# Mycobacterium tuberculosis Rv3038c (Conserved protein)

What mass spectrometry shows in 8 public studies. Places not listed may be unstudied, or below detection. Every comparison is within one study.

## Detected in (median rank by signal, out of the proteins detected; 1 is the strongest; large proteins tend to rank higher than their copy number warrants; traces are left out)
- cultured cells: no. 900 of 2300 (8 studies, middle half 800 to 1400)

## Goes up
- corramycin (0.125x MIC, 5 d) vs DMSO [Mycobacterium tuberculosis H37Ra cells grown in 7H9 medium with OADC]: 2.9-fold (n=4)
- streptomycin and telaprevir vs streptomycin alone [cell pellets of Mycobacterium tuberculosis cultures]: 1.5-fold (n=3)
- streptomycin and telaprevir vs streptomycin alone [culture supernatant of Mycobacterium tuberculosis]: 2.5-fold (n=3)

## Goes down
- DETA/NO (20 h) vs untreated [Mycobacterium tuberculosis H37Rv cultured in Middlebrook 7H9 broth]: 2.9-fold (n=3)